Norcholic acid

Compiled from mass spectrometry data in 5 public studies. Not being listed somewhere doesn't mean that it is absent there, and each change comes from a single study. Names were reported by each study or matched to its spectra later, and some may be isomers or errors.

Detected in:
  blood serum (Homo sapiens) [2 studies]
  feces (Mus musculus) [2 studies]
  urine (Homo sapiens) [1 study]
  cecal contents (Mus musculus) [1 study]
  cecal contents (Mus musculus with Lactiplantibacillus plantarum) [1 study]
  feces (Mus musculus with Limosilactobacillus reuteri) [1 study]

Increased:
  cholelithiasis with Liver-Gallbladder Damp-Heat syndrome vs healthy [serum of adults with cholelithiasis vs serum of adults]: 1.7-fold (n=28)